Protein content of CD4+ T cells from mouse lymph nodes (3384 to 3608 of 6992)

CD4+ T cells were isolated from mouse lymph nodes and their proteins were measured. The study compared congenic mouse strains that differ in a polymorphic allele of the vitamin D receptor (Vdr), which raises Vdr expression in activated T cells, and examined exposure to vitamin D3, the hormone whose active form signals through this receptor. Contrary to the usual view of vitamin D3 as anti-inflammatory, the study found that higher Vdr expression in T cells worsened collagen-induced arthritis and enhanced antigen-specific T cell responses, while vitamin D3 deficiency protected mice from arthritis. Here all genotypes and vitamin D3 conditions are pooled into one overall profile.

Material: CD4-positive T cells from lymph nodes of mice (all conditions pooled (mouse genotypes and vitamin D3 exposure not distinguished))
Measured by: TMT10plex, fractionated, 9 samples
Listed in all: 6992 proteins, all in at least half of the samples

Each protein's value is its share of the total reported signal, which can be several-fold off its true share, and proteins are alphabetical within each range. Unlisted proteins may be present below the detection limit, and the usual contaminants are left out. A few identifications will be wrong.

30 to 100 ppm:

| gene | name |
| --- | --- |
| Acad8 | Isobutyryl-CoA dehydrogenase, mitochondrial |
| Acp6 | Lysophosphatidic acid phosphatase type 6 |
| Acy1 | Aminoacylase-1 |
| Arf4 | ADP-ribosylation factor 4 |
| Atox1 | Copper transport protein ATOX1 |
| Atp11c | Phospholipid-transporting ATPase 11C |
| Atp5me | ATP synthase F(0) complex subunit e, mitochondrial |
| Aurka | Aurora kinase A |
| Bcl2l13 | Bcl-2-like protein 13 |
| Birc2 | Baculoviral IAP repeat-containing protein 2 |
| Bles03 | UPF0696 protein C11orf68 homolog |
| Bmi1/Pcgf2 | Polycomb complex protein BMI-1 |
| Bnip1 | Vesicle transport protein SEC20 |
| Brca1 | Breast cancer type 1 susceptibility protein homolog |
| Brd8 | Bromodomain-containing protein 8 |
| Bud13 | BUD13 homolog |
| Bud31 | Protein BUD31 homolog |
| Carnmt1 | Carnosine N-methyltransferase |
| Caskin2 | Caskin-2 |
| Ccdc12 | Coiled-coil domain-containing protein 12 |
| Ccnb2 | G2/mitotic-specific cyclin-B2 |
| Cd82 | CD82 antigen |
| Cd9 | CD9 antigen |
| Cdc123 | Translation initiation factor eIF2 assembly protein |
| Cdk5 | Cyclin-dependent kinase 5 |
| Cdk7 | Cyclin-dependent kinase 7 |
| Cds2 | Phosphatidate cytidylyltransferase 2 |
| Cep250 | Centrosome-associated protein CEP250 |
| Chchd6 | MICOS complex subunit Mic25 |
| Cic | Protein capicua homolog |
| Ckap2 | Cytoskeleton-associated protein 2 |
| Clcc1 | Chloride channel CLIC-like protein 1 |
| Clp1 | Polyribonucleotide 5'-hydroxyl-kinase Clp1 |
| Clptm1 | Putative lipid scramblase CLPTM1 |
| Cnnm4 | Metal transporter CNNM4 |
| Cnot8 | CCR4-NOT transcription complex subunit 8 |
| Coa3 | Cytochrome c oxidase assembly factor 3 homolog, mitochondrial |
| Commd3 | COMM domain-containing protein 3 |
| Comt | Catechol O-methyltransferase |
| Coq9 | Ubiquinone biosynthesis protein COQ9, mitochondrial |
| Cox5a | Cytochrome c oxidase subunit 5A, mitochondrial |
| Cox7c | Cytochrome c oxidase subunit 7C, mitochondrial |
| Cpsf4 | Cleavage and polyadenylation specificity factor subunit 4 |
| Cpsf7 | Cleavage and polyadenylation specificity factor subunit 7 |
| Ctnna1 | Catenin alpha-1 |
| Czib | CXXC motif containing zinc binding protein |
| Dap | Death-associated protein 1 |
| Dda1 | DET1- and DDB1-associated protein 1 |
| Dhx58 | ATP-dependent RNA helicase DHX58 |
| Drap1 | Dr1-associated corepressor |
| Dtd1 | D-aminoacyl-tRNA deacylase 1 |
| Dynll1 | Dynein light chain 1, cytoplasmic |
| Dynlt1 | Dynein light chain Tctex-type 1 |
| Ecm1 | Extracellular matrix protein 1 |
| Emc3 | ER membrane protein complex subunit 3 |
| Emc4 | ER membrane protein complex subunit 4 |
| Fam76a | Protein FAM76A |
| Fbxo22 | F-box only protein 22 |
| Fhod1 | FH1/FH2 domain-containing protein 1 |
| Flad1 | FAD synthase |
| Fuca1 | Tissue alpha-L-fucosidase |
| Galnt6 | Polypeptide N-acetylgalactosaminyltransferase 6 |
| Gcat | 2-amino-3-ketobutyrate coenzyme A ligase, mitochondrial |
| Gfer | FAD-linked sulfhydryl oxidase ALR |
| Gimap1 | GTPase IMAP family member 1 |
| Gins4 | DNA replication complex GINS protein SLD5 |
| Git1 | ARF GTPase-activating protein GIT1 |
| Gmppa | Mannose-1-phosphate guanylyltransferase regulatory subunit alpha |
| Gnl3l | Guanine nucleotide-binding protein-like 3-like protein |
| Golga7 | Golgin subfamily A member 7 |
| Gpaa1 | GPI-anchor transamidase component GPAA1 |
| Gpalpp1 | GPALPP motifs-containing protein 1 |
| Gpatch4 | G patch domain-containing protein 4 |
| H2-T23 | H-2 class I histocompatibility antigen, D-37 alpha chain |
| Haus1 | HAUS augmin-like complex subunit 1 |
| Hddc2 | 5'-deoxynucleotidase HDDC2 |
| Herc2 | E3 ubiquitin-protein ligase HERC2 |
| Hgh1 | Protein HGH1 homolog |
| Hmgn1 | Non-histone chromosomal protein HMG-14 |
| Hspbap1 | HSPB1-associated protein 1 |
| Ikbke | Inhibitor of nuclear factor kappa-B kinase subunit epsilon |
| Itga2b | Integrin alpha-IIb |
| Itgb7 | Integrin beta-7 |
| Jak1 | Tyrosine-protein kinase JAK1 |
| Jakmip1 | Janus kinase and microtubule-interacting protein 1 |
| Jarid2 | Protein Jumonji |
| Katna1 | Katanin p60 ATPase-containing subunit A1 |
| Kdm4c | Lysine-specific demethylase 4C |
| Kif14 | Kinesin-like protein KIF14 |
| Kmt2c | Histone-lysine N-methyltransferase 2C |
| Knl1 | Outer kinetochore KNL1 complex subunit KNL1 |
| Lamp1 | Lysosome-associated membrane glycoprotein 1 |
| Lancl1 | Glutathione S-transferase LANCL1 |
| Ldah | Lipid droplet-associated hydrolase |
| Leng8 | Leukocyte receptor cluster member 8 homolog |
| Lin54 | Protein lin-54 homolog |
| Lrrc57 | Leucine-rich repeat-containing protein 57 |
| Maco1 | Macoilin |
| Maged2 | Melanoma-associated antigen D1 |
| Mavs | Mitochondrial antiviral-signaling protein |
| Mcrip1 | Mapk-regulated corepressor-interacting protein 1 |
| Med12 | Mediator of RNA polymerase II transcription subunit 12 |
| Med16 | Mediator of RNA polymerase II transcription subunit 16 |
| Med23 | Mediator of RNA polymerase II transcription subunit 23 |
| Mettl6 | tRNA N(3)-cytidine methyltransferase METTL6 |
| Mis18bp1 | Mis18-binding protein 1 |
| Mrpl13 | Large ribosomal subunit protein uL13m |
| Mrpl16 | Large ribosomal subunit protein uL16m |
| Mrpl35 | Large ribosomal subunit protein bL35m |
| Mrpl43 | Large ribosomal subunit protein mL43 |
| Mrpl57 | Large ribosomal subunit protein mL63 |
| Mrps18b | Small ribosomal subunit protein mS40 |
| Mrps2 | Small ribosomal subunit protein uS2m |
| Mrps26 | Small ribosomal subunit protein mS26 |
| Mrps28 | Small ribosomal subunit protein bS1m |
| Nacc1 | Nucleus accumbens-associated protein 1 |
| Naxd | ATP-dependent (S)-NAD(P)H-hydrate dehydratase |
| Naxe | NAD(P)H-hydrate epimerase |
| Nbeal2 | Neurobeachin-like protein 2 |
| Ncoa2 | Nuclear receptor coactivator 2 |
| Ncstn | Nicastrin |
| Ndufa13 | NADH dehydrogenase [ubiquinone] 1 alpha subcomplex subunit 13 |
| Ndufb4 | NADH dehydrogenase [ubiquinone] 1 beta subcomplex subunit 4 |
| Ndufb7 | NADH dehydrogenase [ubiquinone] 1 beta subcomplex subunit 7 |
| Ndufb8 | NADH dehydrogenase [ubiquinone] 1 beta subcomplex subunit 8, mitochondrial |
| Nedd4 | E3 ubiquitin-protein ligase NEDD4 |
| Nedd8 | Ubiquitin-like protein NEDD8 |
| Nkap | NF-kappa-B-activating protein |
| Noc4l | Nucleolar complex protein 4 homolog |
| Nop9 | Nucleolar protein 9 |
| Nr2c2 | Nuclear receptor subfamily 2 group C member 2 |
| Nrf1 | Nuclear respiratory factor 1 |
| Nsmce2 | E3 SUMO-protein ligase NSE2 |
| Nsun6 | tRNA (cytosine(72)-C(5))-methyltransferase NSUN6 |
| Nubp1 | Cytosolic Fe-S cluster assembly factor NUBP1 |
| Nuf2 | Kinetochore protein Nuf2 |
| Ogfod1 | Prolyl 3-hydroxylase OGFOD1 |
| Pars2 | Probable proline--tRNA ligase, mitochondrial |
| Pcbd2 | Pterin-4-alpha-carbinolamine dehydratase 2 |
| Pdcl3 | Phosducin-like protein 3 |
| Pdpr | Pyruvate dehydrogenase phosphatase regulatory subunit, mitochondrial |
| Pex6 | Peroxisomal ATPase PEX6 |
| Pf4 | Platelet factor 4 |
| Pgrmc2 | Membrane-associated progesterone receptor component 2 |
| Phactr2 | Phosphatase and actin regulator |
| Phactr4 | Phosphatase and actin regulator 4 |
| Phf10 | PHD finger protein 10 |
| Phf8 | Histone lysine demethylase PHF8 |
| Pigk | GPI-anchor transamidase |
| Pigt | GPI-anchor transamidase component PIGT |
| Pitpnm1 | Membrane-associated phosphatidylinositol transfer protein 1 |
| Plcg2 | 1-phosphatidylinositol 4,5-bisphosphate phosphodiesterase gamma-2 |
| Plscr1 | Phospholipid scramblase 1 |
| Polr1e | DNA-directed RNA polymerase I subunit RPA49 |
| Ppp1r12c | Protein phosphatase 1 regulatory subunit 12C |
| Ppp1r9b | Neurabin-2 |
| Ppp2r5c | Serine/threonine-protein phosphatase 2A 56 kDa regulatory subunit gamma isoform |
| Ppp4r1 | Serine/threonine-protein phosphatase 4 regulatory subunit 1 |
| Prpf39 | Pre-mRNA-processing factor 39 |
| Ptrh2 | Peptidyl-tRNA hydrolase 2, mitochondrial |
| Pum1 | Pumilio homolog 1 |
| Pus7l | Pseudouridylate synthase PUS7L |
| Pvr | Poliovirus receptor |
| Rab11fip1 | Rab11 family-interacting protein 1 |
| Rabl6 | Rab-like protein 6 |
| Rad51ap1 | RAD51-associated protein 1 |
| Rap2c | Ras-related protein Rap-2c |
| Rbm42 | RNA-binding protein 42 |
| Rbm45 | RNA-binding protein 45 |
| Rbx1 | E3 ubiquitin-protein ligase RBX1 |
| Recql | ATP-dependent DNA helicase Q1 |
| Reep5 | Receptor expression-enhancing protein 5 |
| Rhot1 | Mitochondrial Rho GTPase 1 |
| Ripor2 | Rho family-interacting cell polarization regulator 2 |
| Rnaseh2c | Ribonuclease H2 subunit C |
| Rnf214 | RING finger protein 214 |
| Rrp15 | RRP15-like protein |
| Rwdd4 | RWD domain-containing protein 4 |
| S100a10 | Protein S100-A10 |
| Sars2 | Serine--tRNA ligase, mitochondrial |
| Scarb2 | Lysosome membrane protein 2 |
| Sdr39u1 | Epimerase family protein SDR39U1 |
| Sec11a | Signal peptidase complex catalytic subunit SEC11A |
| Selenof | Selenoprotein F |
| Sirt1 | NAD-dependent protein deacetylase sirtuin-1 |
| Smap1 | Stromal membrane-associated protein 1 |
| Smg7 | Nonsense-mediated mRNA decay factor SMG7 |
| Smn1 | Survival motor neuron protein |
| Snap29 | Synaptosomal-associated protein 29 |
| Snrnp27 | U4/U6.U5 small nuclear ribonucleoprotein 27 kDa protein |
| Snx20 | Sorting nexin-20 |
| Spin1 | Spindlin-1 |
| Spty2d1 | Protein SPT2 homolog |
| Ssr1 | Translocon-associated protein subunit alpha |
| St6gal1 | Beta-galactoside alpha-2,6-sialyltransferase 1 |
| Sts | Steryl-sulfatase |
| Syap1 | Synapse-associated protein 1 |
| Szrd1 | SUZ RNA-binding domain-containing |
| Taf2 | Transcription initiation factor TFIID subunit 2 |
| Taf9 | Transcription initiation factor TFIID subunit 9 |
| Tbc1d10b | TBC1 domain family member 10B |
| Tbc1d17 | TBC1 domain family member 17 |
| Tdrd3 | Tudor domain-containing protein 3 |
| Tecpr1 | Tectonin beta-propeller repeat-containing protein 1 |
| Thoc6 | THO complex subunit 6 homolog |
| Thoc7 | THO complex subunit 7 homolog |
| Tomm20 | Mitochondrial import receptor subunit TOM20 homolog |
| Trappc10 | Trafficking protein particle complex subunit 10 |
| Trbc1 | T-cell receptor beta-1 chain C region |
| Trip4 | Activating signal cointegrator 1 |
| Trmt1 | tRNA (guanine(26)-N(2))-dimethyltransferase |
| Tspo | Translocator protein |
| Ube2c | Ubiquitin-conjugating enzyme E2 C |
| Ubp1 | Upstream-binding protein 1 |
| Ufm1 | Ubiquitin-fold modifier 1 |
| Usp36 | Ubiquitin carboxyl-terminal hydrolase 36 |
| Vldlr | Very low-density lipoprotein receptor |
| Vps25 | Vacuolar protein-sorting-associated protein 25 |
| Vps28 | Vacuolar protein sorting-associated protein 28 homolog |
| Vps52 | Vacuolar protein sorting-associated protein 52 homolog |
| Vti1b | Vesicle transport through interaction with t-SNAREs homolog 1B |
| Zcchc9 | Zinc finger CCHC domain-containing protein 9 |
| Zdhhc20 | Palmitoyltransferase ZDHHC20 |
| Zfp217 | Zinc finger protein 217 |
| Znf451 | E3 SUMO-protein ligase ZNF451 |